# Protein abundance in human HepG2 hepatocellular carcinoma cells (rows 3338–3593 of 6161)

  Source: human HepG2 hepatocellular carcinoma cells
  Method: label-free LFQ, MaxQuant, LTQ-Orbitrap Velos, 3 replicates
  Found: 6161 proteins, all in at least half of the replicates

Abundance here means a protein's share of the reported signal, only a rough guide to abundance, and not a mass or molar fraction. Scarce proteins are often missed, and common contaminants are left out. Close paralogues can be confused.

gene name	name	amount (ppm)	detected in
LYN	Tyrosine-protein kinase Lyn	26	3/3
PREPL	Prolyl endopeptidase-like	26	3/3
INPP5D	Phosphatidylinositol 3,4,5-trisphosphate 5-phosphatase 1	26	3/3
MYLK	Myosin light chain kinase, smooth muscle	26	3/3
KDM3B	Lysine-specific demethylase 3B	26	3/3
MGAT5	Alpha-1,6-mannosylglycoprotein 6-beta-N-acetylglucosaminyltransferase A	26	3/3
PRNP	Major prion protein	26	3/3
NUBPL	Iron-sulfur cluster transfer protein NUBPL	26	3/3
CNNM4	Metal transporter CNNM4	26	3/3
OVCA2	Esterase OVCA2	26	3/3
CASP7	Caspase-7	26	3/3
EAPP	E2F-associated phosphoprotein	26	2/3
CDK9	Cyclin-dependent kinase 9	26	3/3
MRPL21	Large ribosomal subunit protein bL21m	26	3/3
C1GALT1	Glycoprotein-N-acetylgalactosamine 3-beta-galactosyltransferase 1	26	3/3
PFKFB2	6-phosphofructo-2-kinase/fructose-2,6-bisphosphatase 2	26	3/3
DENND1A	DENN domain-containing protein 1A	26	3/3
NGLY1	Peptide-N(4)-(N-acetyl-beta-glucosaminyl)asparagine amidase	26	3/3
KPNA6	Importin subunit alpha-7	26	3/3
DAG1	Dystroglycan 1	26	3/3
BRI3BP	BRI3-binding protein	26	3/3
GRB7	Growth factor receptor-bound protein 7	26	3/3
NDC1	Nucleoporin NDC1	26	3/3
C7orf28A	UPF0550 protein C7orf28	26	3/3
NUCKS1	Nuclear ubiquitous casein and cyclin-dependent kinase substrate 1	26	3/3
PFDN4	Prefoldin subunit 4	26	3/3
WDR4	tRNA (guanine-N(7)-)-methyltransferase non-catalytic subunit WDR4	26	3/3
RAB2B	Ras-related protein Rab-2B	26	3/3
RPS6KB1	Ribosomal protein S6 kinase beta-1	26	3/3
SYNJ2BP	Synaptojanin-2-binding protein	26	3/3
KDELR1	ER lumen protein-retaining receptor 1	26	3/3
MPDU1	Mannose-P-dolichol utilization defect 1 protein	26	3/3
AKT1	RAC-alpha serine/threonine-protein kinase	26	3/3
CCNT1	Cyclin-T1	26	3/3
INTS1	Integrator complex subunit 1	26	3/3
POLR2D	DNA-directed RNA polymerase II subunit RPB4	26	3/3
CLASRP	CLK4-associating serine/arginine rich protein	26	2/3
PTGR1	Prostaglandin reductase 1	26	3/3
CAMK1	Calcium/calmodulin-dependent protein kinase type 1	26	3/3
HMGA2	High mobility group protein HMGI-C	26	2/3
PKP3	Plakophilin-3	26	3/3
GLMN	Glomulin	26	3/3
CHMP5	Charged multivesicular body protein 5	26	3/3
C12orf57	Protein C10	25	3/3
EXOSC7	Exosome complex component RRP42	25	3/3
SLC7A1	High affinity cationic amino acid transporter 1	25	3/3
TMEM147	BOS complex subunit TMEM147	25	3/3
TBCD	Tubulin-specific chaperone D	25	3/3
INTS7	Integrator complex subunit 7	25	3/3
DBNL	Drebrin-like protein	25	3/3
SCPEP1	Retinoid-inducible serine carboxypeptidase	25	3/3
NEDD4L	E3 ubiquitin-protein ligase NEDD4-like	25	3/3
MRPL35	Large ribosomal subunit protein bL35m	25	3/3
HDAC7	Histone deacetylase 7	25	3/3
MBNL1	Muscleblind-like protein 1	25	3/3
PXK	PX domain-containing protein kinase-like protein	25	3/3
CCDC88A	Girdin	25	3/3
GREB1	Protein GREB1	25	3/3
OGFR	OGFR protein	25	3/3
ATP6V1F	V-type proton ATPase subunit F	25	3/3
ENDOD1	Endonuclease domain-containing 1 protein	25	3/3
ZRANB2	Zinc finger Ran-binding domain-containing protein 2	25	3/3
SVIL	Supervillin	25	3/3
DNAJB6	DnaJ homolog subfamily B member 6	25	3/3
PMVK	Phosphomevalonate kinase	25	3/3
MTX3	Metaxin-3	25	3/3
NDUFB5	NADH dehydrogenase [ubiquinone] 1 beta subcomplex subunit 5, mitochondrial	25	3/3
LAMTOR2	Ragulator complex protein LAMTOR2	25	3/3
RNF123	E3 ubiquitin-protein ligase RNF123	25	3/3
UNK	RING finger protein unkempt homolog	25	3/3
PPP1R9A	Neurabin-1	25	3/3
NOA1	Nitric oxide-associated protein 1	25	3/3
EIPR1	EARP and GARP complex-interacting protein 1	25	3/3
ODR4	Protein odr-4 homolog	25	3/3
TGFBRAP1	Transforming growth factor-beta receptor-associated protein 1	25	3/3
COMMD3	COMM domain-containing protein 3	25	3/3
WRN	Bifunctional 3'-5' exonuclease/ATP-dependent helicase WRN	25	3/3
SFSWAP	Splicing factor, suppressor of white-apricot homolog	25	3/3
ZFYVE16	Zinc finger FYVE domain-containing protein 16	25	3/3
NCAPD2	Condensin complex subunit 1	25	3/3
MAN2C1	Alpha-mannosidase 2C1	25	3/3
CDK7	Cyclin-dependent kinase 7	25	3/3
PCYOX1L	Prenylcysteine oxidase 1-like	25	3/3
CLCN3	H(+)/Cl(-) exchange transporter 3	25	3/3
NCAPG	Condensin complex subunit 3	25	3/3
THUMPD3	tRNA (guanine(6)-N(2))-methyltransferase THUMP3	25	3/3
NADSYN1	Glutamine-dependent NAD(+) synthetase	24	3/3
POLR1G	DNA-directed RNA polymerase I subunit RPA34	24	3/3
RALGAPB	Ral GTPase-activating protein subunit beta	24	3/3
VPS53	Vacuolar protein sorting-associated protein 53 homolog	24	3/3
LGALS8	Galectin-8	24	3/3
KMT2B	Histone-lysine N-methyltransferase 2B	24	3/3
ETNK1	Ethanolamine kinase 1	24	3/3
PAPOLA	Poly(A) polymerase alpha	24	3/3
MNAT1	CDK-activating kinase assembly factor MAT1	24	3/3
METTL15	12S rRNA N(4)-cytidine methyltransferase METTL15	24	3/3
TRAPPC8	Trafficking protein particle complex subunit 8	24	3/3
TUBGCP3	Gamma-tubulin complex component 3	24	3/3
TAF6	Transcription initiation factor TFIID subunit 6	24	3/3
ARL2BP	ADP-ribosylation factor-like protein 2-binding protein	24	3/3
PGM2L1	Glucose 1,6-bisphosphate synthase	24	3/3
EIF2D	Eukaryotic translation initiation factor 2D	24	3/3
RANBP6	Ran-binding protein 6	24	3/3
RANBP9	Ran-binding protein 9	24	3/3
NCDN	Neurochondrin	24	3/3
MCU	Calcium uniporter protein, mitochondrial	24	3/3
GOSR2	Golgi SNAP receptor complex member 2	24	2/3
BRCC3	Lys-63-specific deubiquitinase BRCC36	24	3/3
BAG5	BAG family molecular chaperone regulator 5	24	3/3
SPAG1	Sperm-associated antigen 1	24	3/3
NDE1	Nuclear distribution protein nudE homolog 1	24	3/3
PEX14	Peroxisomal membrane protein PEX14	24	3/3
PPP1R2/PPP1R2B	Protein phosphatase inhibitor 2	24	3/3
DIDO1	Death-inducer obliterator 1	24	3/3
ACTR1B	Beta-centractin	24	3/3
FRYL	Protein furry homolog-like	24	3/3
BCKDHA	2-oxoisovalerate dehydrogenase subunit alpha, mitochondrial	24	3/3
NEDD4	E3 ubiquitin-protein ligase NEDD4	24	3/3
HARS2	Histidine--tRNA ligase, mitochondrial	24	3/3
CCDC134	Coiled-coil domain-containing protein 134	24	3/3
RETREG3	Reticulophagy regulator 3	24	3/3
CLASP2	CLIP-associating protein 2	24	3/3
ARMC8	Armadillo repeat-containing protein 8	24	3/3
IFRD2	Interferon-related developmental regulator 2	24	3/3
LEO1	RNA polymerase-associated protein LEO1	24	3/3
SH3BGRL2	SH3 domain-binding glutamic acid-rich-like protein 2	24	3/3
SH3BGRL	Adapter SH3BGRL	24	3/3
MRPL55	Large ribosomal subunit protein mL55	24	3/3
FAM118B	Protein FAM118B	24	3/3
TANC2	Protein TANC2	24	3/3
DNAJC5	DnaJ homolog subfamily C member 5	24	3/3
TIMMDC1	Complex I assembly factor TIMMDC1, mitochondrial	24	3/3
TRIM56	E3 ubiquitin-protein ligase TRIM56	24	3/3
ACP2	Lysosomal acid phosphatase	24	3/3
CORO2A	Coronin-2A	24	3/3
CHEK2	Serine/threonine-protein kinase Chk2	24	3/3
TRMT10A	tRNA methyltransferase 10 homolog A	24	3/3
PEX12	Peroxisome assembly protein 12	24	3/3
CWC22	Pre-mRNA-splicing factor CWC22 homolog	23	3/3
RPP14	Ribonuclease P protein subunit p14	23	3/3
GGA2	ADP-ribosylation factor-binding protein GGA2	23	3/3
NSA2	Ribosome biogenesis protein NSA2 homolog	23	3/3
CNBP	CCHC-type zinc finger nucleic acid binding protein	23	3/3
UNG	Uracil-DNA glycosylase	23	3/3
MT2A	Metallothionein-2	23	3/3
XPNPEP3	Xaa-Pro aminopeptidase 3	23	3/3
FOCAD	Focadhesin	23	3/3
CAST	Calpastatin	23	3/3
KNOP1	Lysine-rich nucleolar protein 1	23	3/3
TIMM29	Mitochondrial import inner membrane translocase subunit Tim29	23	3/3
FMO5	Flavin-containing monooxygenase 5	23	3/3
TAF7	Transcription initiation factor TFIID subunit 7	23	3/3
SIGMAR1	Sigma non-opioid intracellular receptor 1	23	3/3
HDHD2	Haloacid dehalogenase-like hydrolase domain-containing protein 2	23	3/3
PHF8	Histone lysine demethylase PHF8	23	3/3
MED14	Mediator of RNA polymerase II transcription subunit 14	23	3/3
LAMTOR5	Ragulator complex protein LAMTOR5	23	3/3
ZC3HAV1L	Zinc finger CCCH-type antiviral protein 1-like	23	3/3
LARP4	La-related protein 4	23	3/3
YLPM1	YLP motif-containing protein 1	23	3/3
BROX	BRO1 domain-containing protein BROX	23	3/3
ANKRD17	Ankyrin repeat domain-containing protein 17	23	3/3
DNASE2	Deoxyribonuclease-2-alpha	23	3/3
BRAF	Serine/threonine-protein kinase B-raf	23	3/3
GPKOW	G-patch domain and KOW motifs-containing protein	23	3/3
ITGA6	Integrin alpha-6	23	3/3
GLYR1	Cytokine-like nuclear factor N-PAC	23	3/3
CDKN2A/CDKN2B	Cyclin-dependent kinase inhibitor 2A	23	3/3
RFTN1	Raftlin	23	3/3
NDUFAF5	Arginine-hydroxylase NDUFAF5, mitochondrial	23	2/3
ARL2	ADP-ribosylation factor-like protein 2	23	3/3
NUMB	Protein numb homolog	23	3/3
NECAP2	Adaptin ear-binding coat-associated protein 2	23	3/3
URM1	Ubiquitin-related modifier 1	23	3/3
DCAF8	DDB1- and CUL4-associated factor 8	23	3/3
PPIP5K2	Inositol hexakisphosphate and diphosphoinositol-pentakisphosphate kinase 2	23	3/3
LCLAT1	Lysocardiolipin acyltransferase 1	23	3/3
RTN3	Reticulon-3	23	3/3
RIOK2	Serine/threonine-protein kinase RIO2	23	3/3
ROCK1	Rho-associated protein kinase 1	23	3/3
CRK	Adapter molecule crk	23	3/3
MAP2K4	Dual specificity mitogen-activated protein kinase kinase 4	23	3/3
LSM5	U6 snRNA-associated Sm-like protein LSm5	22	3/3
ITCH	E3 ubiquitin-protein ligase Itchy homolog	22	3/3
CCDC22	Coiled-coil domain-containing protein 22	22	3/3
SPTLC2	Serine palmitoyltransferase 2	22	3/3
CTNNAL1	Alpha-catulin	22	3/3
EIF1B	Eukaryotic translation initiation factor 1b	22	3/3
THNSL1	Threonine synthase-like 1	22	3/3
TAX1BP1	Tax1-binding protein 1	22	3/3
ATP6V1D	V-type proton ATPase subunit D	22	3/3
MIGA1	Mitoguardin 1	22	2/3
MYO5C	Unconventional myosin-Vc	22	3/3
PLPP3	Phospholipid phosphatase 3	22	3/3
ZZEF1	Zinc finger ZZ-type and EF-hand domain-containing protein 1	22	3/3
TPX2	Targeting protein for Xklp2	22	3/3
CHMP4A	Charged multivesicular body protein 4a	22	3/3
GLRX5	Glutaredoxin-related protein 5, mitochondrial	22	3/3
TTC5	Tetratricopeptide repeat protein 5	22	3/3
OXR1	Oxidation resistance protein 1	22	3/3
EXOC5	Exocyst complex component 5	22	3/3
B4DNS2	cDNA FLJ51602, highly similar to Interferon-induced guanylate-binding protein 1	22	2/3
SYNE3	Nesprin-3	22	3/3
FUNDC2	FUN14 domain-containing protein 2	22	3/3
ZC3H7B	Zinc finger CCCH domain-containing protein 7B	22	3/3
TMEM135	Transmembrane protein 135	22	3/3
KIF21A	Kinesin-like protein KIF21A	22	3/3
SYNGR2	Synaptogyrin-2	22	3/3
CDC37L1	Hsp90 co-chaperone Cdc37-like 1	22	3/3
TYMP	Thymidine phosphorylase	22	3/3
EMD	Emerin	22	3/3
SENP7	Sentrin-specific protease 7	22	3/3
EXOSC8	Exosome complex component RRP43	22	3/3
PCF11	Pre-mRNA cleavage complex 2 protein Pcf11	22	3/3
BCAP29	B-cell receptor-associated protein 29	22	3/3
AP2S1	AP-2 complex subunit sigma	22	3/3
PROM1	Prominin-1	22	3/3
YTHDC2	3'-5' RNA helicase YTHDC2	22	3/3
DYNLT3	Dynein light chain Tctex-type 3	22	3/3
KAT7	Histone acetyltransferase KAT7	22	3/3
KIF14	Kinesin-like protein KIF14	22	3/3
PPP4R3A	Serine/threonine-protein phosphatase 4 regulatory subunit 3A	22	3/3
TMEM192	Transmembrane protein 192	22	3/3
SH3GLB2	Endophilin-B2	22	3/3
NUDT2	Bis(5'-nucleosyl)-tetraphosphatase [asymmetrical]	22	3/3
VAMP7	Vesicle-associated membrane protein 7	22	3/3
LPGAT1	Acyl-CoA:lysophosphatidylglycerol acyltransferase 1	22	3/3
LAPTM4A	Lysosomal-associated transmembrane protein 4A	22	3/3
B4E238	cDNA FLJ59606, highly similar to Protein regulator of cytokinesis 1	22	3/3
SNAP23	Synaptosomal-associated protein 23	22	3/3
STAU2	Double-stranded RNA-binding protein Staufen homolog 2	22	3/3
PLGRKT	Plasminogen receptor (KT)	22	3/3
HERC1	Probable E3 ubiquitin-protein ligase HERC1	22	3/3
NBEAL2	Neurobeachin-like protein 2	22	3/3
LIN7C	Protein lin-7 homolog C	22	3/3
RAB12	Ras-related protein Rab-12	22	3/3
STAG1	Cohesin subunit SA-1	21	3/3
ZNF830	Zinc finger protein 830	21	3/3
MBLAC2	Acyl-coenzyme A thioesterase MBLAC2	21	3/3
NOP10	H/ACA ribonucleoprotein complex subunit 3	21	3/3
ABHD11	sn-1-specific diacylglycerol lipase ABHD11	21	3/3
CANT1	Soluble calcium-activated nucleotidase 1	21	3/3
KATNB1	Katanin p80 WD40 repeat-containing subunit B1	21	3/3
LMCD1	LIM and cysteine-rich domains protein 1	21	3/3
PARP12	Protein mono-ADP-ribosyltransferase PARP12	21	3/3
FBXO3	F-box only protein 3	21	3/3
NFKB2	Nuclear factor NF-kappa-B p100 subunit	21	3/3
NUB1	NEDD8 ultimate buster 1	21	3/3
EXOC8	Exocyst complex component 8	21	3/3
KHNYN	Protein KHNYN	21	3/3
TXNDC15	Thioredoxin domain-containing protein 15	21	3/3
LPIN1	Phosphatidate phosphatase LPIN1	21	3/3
POLR2E	DNA-directed RNA polymerases I, II, and III subunit RPABC1	21	3/3
ENO3	Beta-enolase	21	3/3
TMCO1	Calcium load-activated calcium channel	21	2/3
ANAPC4	Anaphase-promoting complex subunit 4	21	3/3